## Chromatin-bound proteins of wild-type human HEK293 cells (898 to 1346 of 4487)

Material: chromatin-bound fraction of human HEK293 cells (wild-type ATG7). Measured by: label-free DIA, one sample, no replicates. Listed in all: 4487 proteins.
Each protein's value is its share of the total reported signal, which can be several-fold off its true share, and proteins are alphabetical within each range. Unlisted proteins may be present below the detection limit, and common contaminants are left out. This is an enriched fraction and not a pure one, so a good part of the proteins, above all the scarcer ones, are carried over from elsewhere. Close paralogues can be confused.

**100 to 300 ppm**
AIFM1 (Apoptosis-inducing factor 1, mitochondrial) [O95831]; AIMP1 (Aminoacyl tRNA synthase complex-interacting multifunctional protein 1) [Q12904]; AKAP17A (A-kinase anchor protein 17A) [Q02040]; AMOT (Angiomotin) [Q4VCS5]; AP2A1 (AP-2 complex subunit alpha-1) [O95782]; AP3D1 (AP-3 complex subunit delta-1) [O14617]; APEX1 (DNA repair nuclease/redox regulator APEX1) [P27695]; ARID3B (AT-rich interactive domain-containing protein 3B) [Q8IVW6]; ARID4B (AT-rich interactive domain-containing protein 4B) [Q4LE39]; ARPC2 (Actin-related protein 2/3 complex subunit 2) [O15144]; ATP13A1 (Endoplasmic reticulum transmembrane helix translocase) [Q9HD20]; ATP5PO (ATP synthase peripheral stalk subunit OSCP, mitochondrial) [P48047]; BOD1L1 (Biorientation of chromosomes in cell division protein 1-like 1) [Q8NFC6]; BRD7 (Bromodomain-containing protein 7) [Q9NPI1]; BRD8 (Bromodomain-containing protein 8) [Q9H0E9]; CBLL1 (E3 ubiquitin-protein ligase Hakai) [Q75N03]; CCT5 (T-complex protein 1 subunit epsilon) [P48643].
CCT7 (T-complex protein 1 subunit eta) [Q99832]; CDCA7L (Cell division cycle-associated 7-like protein) [Q96GN5]; CDCA8 (Borealin) [Q53HL2]; CDH2 (Cadherin-2) [P19022]; CFAP20 (Cilia- and flagella-associated protein 20) [Q9Y6A4]; CGN (Cingulin) [Q9P2M7]; CHD3 (Chromodomain-helicase-DNA-binding protein 3) [Q12873]; CIZ1 (Cip1-interacting zinc finger protein) [Q9ULV3]; CTNNB1 (Catenin beta-1) [P35222]; CUL3 (Cullin-3) [Q13618]; DAZAP1 (DAZ-associated protein 1) [Q96EP5]; DDX52 (Probable ATP-dependent RNA helicase DDX52) [Q9Y2R4]; DDX54 (ATP-dependent RNA helicase DDX54) [Q8TDD1]; DHX38 (Pre-mRNA-splicing factor ATP-dependent RNA helicase PRP16) [Q92620]; DIMT1 (Dimethyladenosine transferase) [Q9UNQ2]; DLG1 (Disks large homolog 1) [Q12959]; DMAP1 (DNA methyltransferase 1-associated protein 1) [Q9NPF5].
DST (Dystonin) [Q03001]; DYNC1H1 (Cytoplasmic dynein 1 heavy chain 1) [Q14204]; EIF3L (Eukaryotic translation initiation factor 3 subunit L) [Q9Y262]; EPB41L3 (Band 4.1-like protein 3) [Q9Y2J2]; ERCC3 (General transcription and DNA repair factor IIH helicase/translocase subunit XPB) [P19447]; EXOSC4 (Exosome complex component RRP41) [Q9NPD3]; FAM98B (Protein FAM98B) [Q52LJ0]; FANCD2 (Fanconi anemia group D2 protein) [Q9BXW9]; FARSB (Phenylalanine--tRNA ligase beta subunit) [Q9NSD9]; FNBP4 (Formin-binding protein 4) [Q8N3X1]; FRG1 (Protein FRG1) [Q14331]; GLG1 (Golgi apparatus protein 1) [Q92896]; GNB2 (Guanine nucleotide-binding protein G(I)/G(S)/G(T) subunit beta-2) [P62879]; GNL3L (Guanine nucleotide-binding protein-like 3-like protein) [Q9NVN8]; HDLBP (Vigilin) [Q00341]; HMG20A (High mobility group protein 20A) [Q9NP66]; HSPA4 (Heat shock 70 kDa protein 4) [P34932].
IFI16 (Gamma-interferon-inducible protein 16) [Q16666]; INCENP (Inner centromere protein) [Q9NQS7]; INTS11 (Integrator complex subunit 11) [Q5TA45]; INTS5 (Integrator complex subunit 5) [Q6P9B9]; INTS7 (Integrator complex subunit 7) [Q9NVH2]; ISY1 (Pre-mRNA-splicing factor ISY1 homolog) [Q9ULR0]; KARS1 (Lysine--tRNA ligase) [Q15046]; KDM5B (Lysine-specific demethylase 5B) [Q9UGL1]; KHDRBS3 (KH domain-containing, RNA-binding, signal transduction-associated protein 3) [O75525]; KIFC1 (Kinesin-like protein KIFC1) [Q9BW19]; L3MBTL2 (Lethal(3)malignant brain tumor-like protein 2) [Q969R5]; LEMD2 (LEM domain-containing protein 2) [Q8NC56]; LENG8 (Leukocyte receptor cluster member 8) [Q96PV6]; LEO1 (RNA polymerase-associated protein LEO1) [Q8WVC0]; LRWD1 (Leucine-rich repeat and WD repeat-containing protein 1) [Q9UFC0]; LSM4 (U6 snRNA-associated Sm-like protein LSm4) [Q9Y4Z0]; LSM8 (U6 snRNA-associated Sm-like protein LSm8) [O95777].
LYN (Tyrosine-protein kinase Lyn) [P07948]; MBD2 (Methyl-CpG-binding domain protein 2) [Q9UBB5]; MCM10 (Protein MCM10 homolog) [Q7L590]; MED23 (Mediator of RNA polymerase II transcription subunit 23) [Q9ULK4]; METAP1 (Methionine aminopeptidase 1) [P53582]; MIS18BP1 (Mis18-binding protein 1) [Q6P0N0]; MMTAG2 (Multiple myeloma tumor-associated protein 2) [Q9BU76]; MORC2 (ATPase MORC2) [Q9Y6X9]; MPRIP (Myosin phosphatase Rho-interacting protein) [Q6WCQ1]; MSH3 (DNA mismatch repair protein Msh3) [P20585]; MTA3 (Metastasis-associated protein MTA3) [Q9BTC8]; MTDH (Protein LYRIC) [Q86UE4]; MYO1B (Unconventional myosin-Ib) [O43795]; NAP1L1 (Nucleosome assembly protein 1-like 1) [P55209]; NDC1 (Nucleoporin NDC1) [Q9BTX1]; NDUFA9 (NADH dehydrogenase [ubiquinone] 1 alpha subcomplex subunit 9, mitochondrial) [Q16795]; NFRKB (Nuclear factor related to kappa-B-binding protein) [Q6P4R8].
NOP9 (Nucleolar protein 9) [Q86U38]; NUDT16L1 (Tudor-interacting repair regulator protein) [Q9BRJ7]; NUP42 (Nucleoporin NUP42) [O15504]; ORC2 (Origin recognition complex subunit 2) [Q13416]; ORC3 (Origin recognition complex subunit 3) [Q9UBD5]; PALS2 (Protein PALS2) [Q9NZW5]; PCF11 (Pre-mRNA cleavage complex 2 protein Pcf11) [O94913]; PCID2 (PCI domain-containing protein 2) [Q5JVF3]; PHC2 (Polyhomeotic-like protein 2) [Q8IXK0]; PINX1 (PIN2/TERF1-interacting telomerase inhibitor 1) [Q96BK5]; PLK1 (Serine/threonine-protein kinase PLK1) [P53350]; PNKP (Bifunctional polynucleotide phosphatase/kinase) [Q96T60]; POLD1 (DNA polymerase delta catalytic subunit) [P28340]; PPHLN1 (Periphilin-1) [Q8NEY8]; PPIL4 (Peptidyl-prolyl cis-trans isomerase-like 4) [Q8WUA2]; PRRC2A (Protein PRRC2A) [P48634]; RAI14 (Ankycorbin) [Q9P0K7].
RBPJ (Recombining binding protein suppressor of hairless) [Q06330]; RCL1 (RNA 3'-terminal phosphate cyclase-like protein) [Q9Y2P8]; REXO4 (RNA exonuclease 4) [Q9GZR2]; RNF20 (E3 ubiquitin-protein ligase BRE1A) [Q5VTR2]; RNF40 (E3 ubiquitin-protein ligase BRE1B) [O75150]; RNMT (mRNA cap guanine-N(7) methyltransferase) [O43148]; RPF1 (Ribosome production factor 1) [Q9H9Y2]; RPL3 (Large ribosomal subunit protein uL3) [P39023]; RPRD1B (Regulation of nuclear pre-mRNA domain-containing protein 1B) [Q9NQG5]; RPS19 (Small ribosomal subunit protein eS19) [P39019]; RRBP1 (Ribosome-binding protein 1) [Q9P2E9]; SAP130 (Histone deacetylase complex subunit SAP130) [Q9H0E3]; SATB1 (DNA-binding protein SATB1) [Q01826]; SATB2 (DNA-binding protein SATB2) [Q9UPW6]; SEC13 (Protein SEC13 homolog) [P55735]; SF3A2 (Splicing factor 3A subunit 2) [Q15428]; SLC25A3 (Solute carrier family 25 member 3) [Q00325].
SLC25A5 (ADP/ATP translocase 2) [P05141]; SNRNP27 (U4/U6.U5 small nuclear ribonucleoprotein 27 kDa protein) [Q8WVK2]; SPECC1L (Cytospin-A) [Q69YQ0]; SPOUT1 (28S rRNA (uridine-N(3))-methyltransferase) [Q5T280]; SRP14 (Signal recognition particle 14 kDa protein) [P37108]; SRSF4 (Serine/arginine-rich splicing factor 4) [Q08170]; SSBP1 (Single-stranded DNA-binding protein, mitochondrial) [Q04837]; STIP1 (Stress-induced-phosphoprotein 1) [P31948]; SURF6 (Surfeit locus protein 6) [O75683]; SYNE1 (Nesprin-1) [Q8NF91]; TAF2 (Transcription initiation factor TFIID subunit 2) [Q6P1X5]; TAF4 (Transcription initiation factor TFIID subunit 4) [O00268]; TFAP2A (Transcription factor AP-2-alpha) [P05549]; THOC7 (THO complex subunit 7) [Q6I9Y2]; TMA16 (Translation machinery-associated protein 16) [Q96EY4]; TMEM209 (Transmembrane protein 209) [Q96SK2]; TMEM43 (Transmembrane protein 43) [Q9BTV4].
TOMM40 (Mitochondrial import receptor subunit TOM40 homolog) [O96008]; TOPBP1 (DNA topoisomerase 2-binding protein 1) [Q92547]; TOR1AIP1 (Torsin-1A-interacting protein 1) [Q5JTV8]; TOX4 (TOX high mobility group box family member 4) [O94842]; UFL1 (E3 UFM1-protein ligase 1) [O94874]; UQCRC1 (Cytochrome b-c1 complex subunit 1, mitochondrial) [P31930]; UQCRC2 (Cytochrome b-c1 complex subunit 2, mitochondrial) [P22695]; UTP3 (Something about silencing protein 10) [Q9NQZ2]; WDR82 (WD repeat-containing protein 82) [Q6UXN9]; XPO1 (Exportin-1) [O14980]; YES1 (Tyrosine-protein kinase Yes) [P07947]; YTHDC1 (YTH domain-containing protein 1) [Q96MU7]; YTHDC2 (3'-5' RNA helicase YTHDC2) [Q9H6S0]; ZBTB33 (Transcriptional regulator Kaiso) [Q86T24]; ZC3H13 (Zinc finger CCCH domain-containing protein 13) [Q5T200]; ZNF512 (Zinc finger protein 512) [Q96ME7]; ZNF644 (Zinc finger protein 644) [Q9H582].
ZNF687 (Zinc finger protein 687) [Q8N1G0].

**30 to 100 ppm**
ABCF2 (ATP-binding cassette sub-family F member 2) [Q9UG63]; ACACA (Acetyl-CoA carboxylase 1) [Q13085]; ACBD5 (Acyl-CoA-binding domain-containing protein 5) [Q5T8D3]; ADD2 (Beta-adducin) [P35612]; AFG3L2 (Mitochondrial inner membrane m-AAA protease component AFG3L2) [Q9Y4W6]; AGK (Acylglycerol kinase, mitochondrial) [Q53H12]; AHNAK (Neuroblast differentiation-associated protein AHNAK) [Q09666]; AIMP2 (Aminoacyl tRNA synthase complex-interacting multifunctional protein 2) [Q13155]; AKAP8L (A-kinase anchor protein 8-like) [Q9ULX6]; ANKRD11 (Ankyrin repeat domain-containing protein 11) [Q6UB99]; ANXA2 (Annexin A2) [P07355]; AP2B1 (AP-2 complex subunit beta) [P63010]; APC (Adenomatous polyposis coli protein) [P25054]; ARID3A (AT-rich interactive domain-containing protein 3A) [Q99856]; ARL6IP4 (ADP-ribosylation factor-like protein 6-interacting protein 4) [Q66PJ3]; ASCC3 (Activating signal cointegrator 1 complex subunit 3) [Q8N3C0]; ASPH (Aspartyl/asparaginyl beta-hydroxylase) [Q12797]; ATAD1 (Outer mitochondrial transmembrane helix translocase) [Q8NBU5]; ATP5F1C (ATP synthase F(1) complex subunit gamma, mitochondrial) [P36542]; ATP6V0A1 (V-type proton ATPase 116 kDa subunit a 1) [Q93050]; BCORL1 (BCL-6 corepressor-like protein 1) [Q5H9F3]; BRCA1 (Breast cancer type 1 susceptibility protein) [P38398]; BUD13 (BUD13 homolog) [Q9BRD0]; C2CD5 (C2 domain-containing protein 5) [Q86YS7].
CABIN1 (Calcineurin-binding protein cabin-1) [Q9Y6J0]; CACNA2D1 (Voltage-dependent calcium channel subunit alpha-2/delta-1) [P54289]; CANX (Calnexin) [P27824]; CAPRIN1 (Caprin-1) [Q14444]; CAPZA1 (F-actin-capping protein subunit alpha-1) [P52907]; CASP8AP2 (CASP8-associated protein 2) [Q9UKL3]; CBX2 (Chromobox protein homolog 2) [Q14781]; CCT6A (T-complex protein 1 subunit zeta) [P40227]; CDC26 (Anaphase-promoting complex subunit CDC26) [Q8NHZ8]; CDC42 (Cell division control protein 42 homolog) [P60953]; CDCA2 (Cell division cycle-associated protein 2) [Q69YH5]; CDK9 (Cyclin-dependent kinase 9) [P50750]; CENPB (Major centromere autoantigen B) [P07199]; CENPC (Centromere protein C) [Q03188]; CEP170 (Centrosomal protein of 170 kDa) [Q5SW79]; CEP290 (Centrosomal protein of 290 kDa) [O15078]; CGGBP1 (CGG triplet repeat-binding protein 1) [Q9UFW8]; CHD1L (Chromodomain-helicase-DNA-binding protein 1-like) [Q86WJ1]; CHD2 (Chromodomain-helicase-DNA-binding protein 2) [O14647]; CHD9 (Chromodomain-helicase-DNA-binding protein 9) [Q3L8U1]; CNOT1 (CCR4-NOT transcription complex subunit 1) [A5YKK6]; COPA (Coatomer subunit alpha) [P53621]; CORO1B (Coronin-1B) [Q9BR76]; COX6B1 (Cytochrome c oxidase subunit 6B1) [P14854].
CPNE3 (Copine-3) [O75131]; CPNE8 (Copine-8) [Q86YQ8]; CPSF6 (Cleavage and polyadenylation specificity factor subunit 6) [Q16630]; CPSF7 (Cleavage and polyadenylation specificity factor subunit 7) [Q8N684]; CPVL (Probable serine carboxypeptidase CPVL) [Q9H3G5]; CSTF2T (Cleavage stimulation factor subunit 2 tau variant) [Q9H0L4]; CTDSPL2 (CTD small phosphatase-like protein 2) [Q05D32]; CUL4A (Cullin-4A) [Q13619]; CUSTOS (Protein CUSTOS) [Q96C57]; DAXX (Death domain-associated protein 6) [Q9UER7]; DCAF7 (DDB1- and CUL4-associated factor 7) [P61962]; DDX20 (Probable ATP-dependent RNA helicase DDX20) [Q9UHI6]; DDX6 (Probable ATP-dependent RNA helicase DDX6) [P26196]; DGCR8 (Microprocessor complex subunit DGCR8) [Q8WYQ5]; DHX36 (ATP-dependent DNA/RNA helicase DHX36) [Q9H2U1]; DNAJA3 (DnaJ homolog subfamily A member 3, mitochondrial) [Q96EY1]; DNAJC11 (DnaJ homolog subfamily C member 11) [Q9NVH1]; DOT1L (Histone-lysine N-methyltransferase, H3 lysine-79 specific) [Q8TEK3]; EDC4 (Enhancer of mRNA-decapping protein 4) [Q6P2E9]; EHMT1 (Histone-lysine N-methyltransferase EHMT1) [Q9H9B1]; EIF2AK2 (Interferon-induced, double-stranded RNA-activated protein kinase) [P19525]; EIF3D (Eukaryotic translation initiation factor 3 subunit D) [O15371]; EIF3F (Eukaryotic translation initiation factor 3 subunit F) [O00303]; EIF3H (Eukaryotic translation initiation factor 3 subunit H) [O15372].
EIF3I (Eukaryotic translation initiation factor 3 subunit I) [Q13347]; EIF3M (Eukaryotic translation initiation factor 3 subunit M) [Q7L2H7]; EIF4G1 (Eukaryotic translation initiation factor 4 gamma 1) [Q04637]; EIF4G2 (Eukaryotic translation initiation factor 4 gamma 2) [P78344]; EMC2 (ER membrane protein complex subunit 2) [Q15006]; ENO1 (Alpha-enolase) [P06733]; EPB41 (Protein 4.1) [P11171]; ERBIN (Erbin) [Q96RT1]; ERCC2 (General transcription and DNA repair factor IIH helicase subunit XPD) [P18074]; ERH (Enhancer of rudimentary homolog) [P84090]; ERLIN2 (Erlin-2) [O94905]; ERMP1 (Endoplasmic reticulum metallopeptidase 1) [Q7Z2K6]; ESS2 (Splicing factor ESS-2 homolog) [Q96DF8]; EXOSC3 (Exosome complex component RRP40) [Q9NQT5]; EXOSC5 (Exosome complex component RRP46) [Q9NQT4]; FASN (Fatty acid synthase) [P49327]; FLNC (Filamin-C) [Q14315]; FXR1 (RNA-binding protein FXR1) [P51114]; G3BP1 (Ras GTPase-activating protein-binding protein 1) [Q13283]; GATA6 (Transcription factor GATA-6) [Q92908]; GLUD1 (Glutamate dehydrogenase 1, mitochondrial) [P00367]; GNAI2 (Guanine nucleotide-binding protein G(i) subunit alpha-2) [P04899]; GNG12 (Guanine nucleotide-binding protein G(I)/G(S)/G(O) subunit gamma-12) [Q9UBI6]; GPC4 (Glypican-4) [O75487].
GPKOW (G-patch domain and KOW motifs-containing protein) [Q92917]; GTF2H2 (General transcription factor IIH subunit 2) [Q13888]; GTF2H2C (General transcription factor IIH subunit 2-like protein) [Q6P1K8]; GTF2H4 (General transcription factor IIH subunit 4) [Q92759]; H1-1 (Histone H1.1) [Q02539]; H2AC1 (Histone H2A type 1-A) [Q96QV6]; H2AX (Histone H2AX) [P16104]; HMGB1 (High mobility group protein B1) [P09429]; HNRNPLL (Heterogeneous nuclear ribonucleoprotein L-like) [Q8WVV9]; HSP90AB2P (Putative heat shock protein HSP 90-beta 2) [Q58FF8]; HSP90B1 (Endoplasmin) [P14625]; HSPH1 (Heat shock protein 105 kDa) [Q92598]; HTATSF1 (17S U2 SnRNP complex component HTATSF1) [O43719]; IGF2BP3 (Insulin-like growth factor 2 mRNA-binding protein 3) [O00425]; IMP4 (U3 small nucleolar ribonucleoprotein protein IMP4) [Q96G21]; INTS14 (Integrator complex subunit 14) [Q96SY0]; INTS6 (Integrator complex subunit 6) [Q9UL03]; INTS8 (Integrator complex subunit 8) [Q75QN2]; INTS9 (Integrator complex subunit 9) [Q9NV88]; KAT5 (Histone acetyltransferase KAT5) [Q92993]; KAT6A (Histone acetyltransferase KAT6A) [Q92794]; KAT8 (Histone acetyltransferase KAT8) [Q9H7Z6]; KDM6A (Lysine-specific demethylase 6A) [O15550]; KIAA1671 (Uncharacterized protein KIAA1671) [Q9BY89].
KIDINS220 (Kinase D-interacting substrate of 220 kDa) [Q9ULH0]; KIF2C (Kinesin-like protein KIF2C) [Q99661]; KIF5B (Kinesin-1 heavy chain) [P33176]; KMT2B (Histone-lysine N-methyltransferase 2B) [Q9UMN6]; KMT2C (Histone-lysine N-methyltransferase 2C) [Q8NEZ4]; KNOP1 (Lysine-rich nucleolar protein 1) [Q1ED39]; LARP1 (La-related protein 1) [Q6PKG0]; LARP7 (La-related protein 7) [Q4G0J3]; LBR (Delta(14)-sterol reductase LBR) [Q14739]; LIN7C (Protein lin-7 homolog C) [Q9NUP9]; LLPH (Protein LLP homolog) [Q9BRT6]; LRCH2 (Leucine-rich repeat and calponin homology domain-containing protein 2) [Q5VUJ6]; LUC7L2 (Putative RNA-binding protein Luc7-like 2) [Q9Y383]; MAP7D3 (MAP7 domain-containing protein 3) [Q8IWC1]; MAX (Protein max) [P61244]; MCRS1 (Microspherule protein 1) [Q96EZ8]; MEAF6 (Chromatin modification-related protein MEAF6) [Q9HAF1]; MED12 (Mediator of RNA polymerase II transcription subunit 12) [Q93074]; MED24 (Mediator of RNA polymerase II transcription subunit 24) [O75448]; MED4 (Mediator of RNA polymerase II transcription subunit 4) [Q9NPJ6]; MEN1 (Menin) [O00255]; MIDEAS (Mitotic deacetylase-associated SANT domain protein) [Q6PJG2]; MLLT1 (Protein ENL) [Q03111]; MOGS (Mannosyl-oligosaccharide glucosidase) [Q13724].
MPDZ (Multiple PDZ domain protein) [O75970]; MPHOSPH6 (M-phase phosphoprotein 6) [Q99547]; MPHOSPH8 (M-phase phosphoprotein 8) [Q99549]; MRM3 (rRNA methyltransferase 3, mitochondrial) [Q9HC36]; MRPS23 (Small ribosomal subunit protein mS23) [Q9Y3D9]; MSH6 (DNA mismatch repair protein Msh6) [P52701]; MSI2 (RNA-binding protein Musashi homolog 2) [Q96DH6]; MTCH1 (Mitochondrial carrier homolog 1) [Q9NZJ7]; MTF2 (Metal-response element-binding transcription factor 2) [Q9Y483]; MYC (Myc proto-oncogene protein) [P01106]; MYO18A (Unconventional myosin-XVIIIa) [Q92614]; MYO1C (Unconventional myosin-Ic) [O00159]; NCAPD2 (Condensin complex subunit 1) [Q15021]; NCAPG (Condensin complex subunit 3) [Q9BPX3]; NCOA6 (Nuclear receptor coactivator 6) [Q14686]; NCOR1 (Nuclear receptor corepressor 1) [O75376]; NDUFB10 (NADH dehydrogenase [ubiquinone] 1 beta subcomplex subunit 10) [O96000]; NDUFS2 (NADH dehydrogenase [ubiquinone] iron-sulfur protein 2, mitochondrial) [O75306]; NDUFS3 (NADH dehydrogenase [ubiquinone] iron-sulfur protein 3, mitochondrial) [O75489]; NDUFV2 (NADH dehydrogenase [ubiquinone] flavoprotein 2, mitochondrial) [P19404]; NELFCD (Negative elongation factor C/D) [Q8IXH7]; NF2 (Merlin) [P35240]; NGDN (Neuroguidin) [Q8NEJ9]; NKAP (NF-kappa-B-activating protein) [Q8N5F7].
NKTR (NK-tumor recognition protein) [P30414]; NOL12 (Nucleolar protein 12) [Q9UGY1]; NOM1 (Nucleolar MIF4G domain-containing protein 1) [Q5C9Z4]; NOMO2 (BOS complex subunit NOMO2) [Q5JPE7]; NPAT (Protein NPAT) [Q14207]; NSUN2 (RNA cytosine C(5)-methyltransferase NSUN2) [Q08J23]; NSUN5 (28S rRNA (cytosine-C(5))-methyltransferase) [Q96P11]; NUDT21 (Cleavage and polyadenylation specificity factor subunit 5) [O43809]; NUSAP1 (Nucleolar and spindle-associated protein 1) [Q9BXS6]; OCIAD1 (OCIA domain-containing protein 1) [Q9NX40]; ORC4 (Origin recognition complex subunit 4) [O43929]; PALS1 (Protein PALS1) [Q8N3R9]; PATZ1 (POZ-, AT hook-, and zinc finger-containing protein 1) [Q9HBE1]; PCNT (Pericentrin) [O95613]; PHF10 (PHD finger protein 10) [Q8WUB8]; PHF2 (Lysine-specific demethylase PHF2) [O75151]; PHF20L1 (PHD finger protein 20-like protein 1) [A8MW92]; PHF5A (PHD finger-like domain-containing protein 5A) [Q7RTV0]; PHF8 (Histone lysine demethylase PHF8) [Q9UPP1]; PHRF1 (PHD and RING finger domain-containing protein 1) [Q9P1Y6]; PKP4 (Plakophilin-4) [Q99569]; PML (Protein PML) [P29590]; POLA1 (DNA polymerase alpha catalytic subunit) [P09884]; POLE3 (DNA polymerase epsilon subunit 3) [Q9NRF9].
POLR2C (DNA-directed RNA polymerase II subunit RPB3) [P19387]; POLR3A (DNA-directed RNA polymerase III subunit RPC1) [O14802]; PPIL1 (Peptidyl-prolyl cis-trans isomerase-like 1) [Q9Y3C6]; PPIL2 (RING-type E3 ubiquitin-protein ligase PPIL2) [Q13356]; PPIL3 (Peptidyl-prolyl cis-trans isomerase-like 3) [Q9H2H8]; PPP1R9B (Neurabin-2) [Q96SB3]; PPP2CA (Serine/threonine-protein phosphatase 2A catalytic subunit alpha isoform) [P67775]; PRDM2 (PR domain zinc finger protein 2) [Q13029]; PRIM2 (DNA primase large subunit) [P49643]; PRPF38B (Pre-mRNA-splicing factor 38B) [Q5VTL8]; PSME3 (Proteasome activator complex subunit 3) [P61289]; PTBP3 (Polypyrimidine tract-binding protein 3) [O95758]; RAB11B (Ras-related protein Rab-11B) [Q15907]; RAC1 (Ras-related C3 botulinum toxin substrate 1) [P63000]; RAP1A (Ras-related protein Rap-1A) [P62834]; RBM26 (RNA-binding protein 26) [Q5T8P6]; RCOR1 (REST corepressor 1) [Q9UKL0]; RECQL (ATP-dependent DNA helicase Q1) [P46063]; RECQL5 (ATP-dependent DNA helicase Q5) [O94762]; RFX1 (MHC class II regulatory factor RFX1) [P22670]; RHOA (Transforming protein RhoA) [P61586]; RING1 (E3 ubiquitin-protein ligase RING1) [Q06587]; RIOX1 (Ribosomal oxygenase 1) [Q9H6W3]; RIOX2 (Ribosomal oxygenase 2) [Q8IUF8].
RNF169 (E3 ubiquitin-protein ligase RNF169) [Q8NCN4]; RPA2 (Replication protein A 32 kDa subunit) [P15927]; RPA3 (Replication protein A 14 kDa subunit) [P35244]; RPP38 (Ribonuclease P protein subunit p38) [P78345]; RPS24 (Small ribosomal subunit protein eS24) [P62847]; RPS5 (Small ribosomal subunit protein uS7) [P46782]; RREB1 (Ras-responsive element-binding protein 1) [Q92766]; RRP8 (Ribosomal RNA-processing protein 8) [O43159]; RSRC1 (Serine/Arginine-related protein 53) [Q96IZ7]; SAMD1 (Sterile alpha motif domain-containing protein 1) [Q6SPF0]; SAP18 (Histone deacetylase complex subunit SAP18) [O00422]; SAP30BP (SAP30-binding protein) [Q9UHR5]; SCIN (Scinderin) [Q9Y6U3]; SDAD1 (Protein SDA1 homolog) [Q9NVU7]; SEC63 (Translocation protein SEC63 homolog) [Q9UGP8]; SENP1 (Sentrin-specific protease 1) [Q9P0U3]; SETD2 (Histone-lysine N-methyltransferase SETD2) [Q9BYW2]; SFXN1 (Sideroflexin-1) [Q9H9B4]; SGO2 (Shugoshin 2) [Q562F6]; SHPRH (E3 ubiquitin-protein ligase SHPRH) [Q149N8]; SIN3B (Paired amphipathic helix protein Sin3b) [O75182]; SLC1A5 (Neutral amino acid transporter B(0)) [Q15758]; SLC25A11 (Mitochondrial 2-oxoglutarate/malate carrier protein) [Q02978]; SLC25A13 (Electrogenic aspartate/glutamate antiporter SLC25A13, mitochondrial) [Q9UJS0].
SLC25A6 (ADP/ATP translocase 3) [P12236]; SMN1 (Survival motor neuron protein) [Q16637]; SNIP1 (Smad nuclear-interacting protein 1) [Q8TAD8]; SRPK2 (SRSF protein kinase 2) [P78362]; SRSF11 (Serine/arginine-rich splicing factor 11) [Q05519]; SSR1 (Translocon-associated protein subunit alpha) [P43307]; STRAP (Serine-threonine kinase receptor-associated protein) [Q9Y3F4]; STT3A (Dolichyl-diphosphooligosaccharide--protein glycosyltransferase subunit STT3A) [P46977]; STT3B (Dolichyl-diphosphooligosaccharide--protein glycosyltransferase subunit STT3B) [Q8TCJ2]; SUGP1 (SURP and G-patch domain-containing protein 1) [Q8IWZ8]; SUN2 (SUN domain-containing protein 2) [Q9UH99]; SURF4 (Surfeit locus protein 4) [O15260]; TADA3 (Transcriptional adapter 3) [O75528]; TAF1 (Transcription initiation factor TFIID subunit 1) [P21675]; TAF3 (Transcription initiation factor TFIID subunit 3) [Q5VWG9]; TAF5 (Transcription initiation factor TFIID subunit 5) [Q15542]; TERF2 (Telomeric repeat-binding factor 2) [Q15554]; TERF2IP (Telomeric repeat-binding factor 2-interacting protein 1) [Q9NYB0]; TIA1 (Cytotoxic granule associated RNA binding protein TIA1) [P31483]; TMEM201 (Transmembrane protein 201) [Q5SNT2]; TMOD3 (Tropomodulin-3) [Q9NYL9]; TMPO (Lamina-associated polypeptide 2, isoform alpha) [P42166]; TNPO1 (Transportin-1) [Q92973]; TOMM22 (Mitochondrial import receptor subunit TOM22 homolog) [Q9NS69].
TPM3 (Tropomyosin alpha-3 chain) [P06753]; TRIM27 (Zinc finger protein RFP) [P14373]; TSR1 (Pre-rRNA-processing protein TSR1 homolog) [Q2NL82]; TUBB (Tubulin beta chain) [P07437]; UBL5 (Ubiquitin-like protein 5) [Q9BZL1]; UBQLN4 (Ubiquilin-4) [Q9NRR5]; UCHL5 (Ubiquitin carboxyl-terminal hydrolase isozyme L5) [Q9Y5K5]; UHRF2 (E3 ubiquitin-protein ligase UHRF2) [Q96PU4]; UPF1 (Regulator of nonsense transcripts 1) [Q92900]; USP42 (Ubiquitin carboxyl-terminal hydrolase 42) [Q9H9J4]; USP48 (Ubiquitin carboxyl-terminal hydrolase 48) [Q86UV5]; UTRN (Utrophin) [P46939]; VPS72 (Vacuolar protein sorting-associated protein 72 homolog) [Q15906]; WAPL (Wings apart-like protein homolog) [Q7Z5K2]; WDHD1 (WD repeat and HMG-box DNA-binding protein 1) [O75717]; WDR1 (WD repeat-containing protein 1) [O75083]; WDR76 (WD repeat-containing protein 76) [Q9H967]; WDR89 (WD repeat-containing protein 89) [Q96FK6]; WRAP53 (Telomerase Cajal body protein 1) [Q9BUR4]; XAB2 (Pre-mRNA-splicing factor SYF1) [Q9HCS7]; XPC (DNA repair protein complementing XP-C cells) [Q01831]; YEATS2 (YEATS domain-containing protein 2) [Q9ULM3]; YME1L1 (ATP-dependent zinc metalloprotease YME1L1) [Q96TA2]; ZBED4 (Zinc finger BED domain-containing protein 4) [O75132].
ZBTB10 (Zinc finger and BTB domain-containing protein 10) [Q96DT7]; ZBTB40 (Zinc finger and BTB domain-containing protein 40) [Q9NUA8]; ZC3H15 (Zinc finger CCCH domain-containing protein 15) [Q8WU90]; ZFC3H1 (Zinc finger C3H1 domain-containing protein) [O60293]; ZNF106 (Zinc finger protein 106) [Q9H2Y7]; ZNF512B (Zinc finger protein 512B) [Q96KM6]; ZNF592 (Zinc finger protein 592) [Q92610].